**FTN_0504, Lysine decarboxylase in Francisella tularensis**

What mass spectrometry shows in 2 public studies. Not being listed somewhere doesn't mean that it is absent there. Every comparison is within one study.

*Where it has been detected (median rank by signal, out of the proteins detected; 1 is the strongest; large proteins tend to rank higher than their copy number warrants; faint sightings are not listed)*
- cultured cells	#510 of 1300 (1 study)

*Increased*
- lpxD1 null mutant vs wild type, both at 18 °C [membrane-enriched fraction of Francisella tularensis subsp. novicida U112 cultures]: 1.8-fold (n=3)
- lpxD1 null mutant vs wild type, both at 21 °C [membrane-enriched fraction of Francisella tularensis subsp. novicida U112 cultures]: 2.7-fold (n=3)

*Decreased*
- ldcF deletion vs wild type [Francisella novicida U112 (CIP56.12) bacterial cultures grown in MMH medium to late logarithmic phase]: quantified only in wild type (n=5)